## Macaca fascicularis Aspartyl-tRNA synthetase 2, mitochondrial (DARS2)

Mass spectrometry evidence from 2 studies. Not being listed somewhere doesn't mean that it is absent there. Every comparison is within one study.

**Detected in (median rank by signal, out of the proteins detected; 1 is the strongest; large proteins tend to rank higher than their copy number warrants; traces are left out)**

liver — #1500 of 4300 (1 study)
spinal cord — #2900 of 5200 (1 study)
cerebral cortex — #3100 of 5300 (1 study)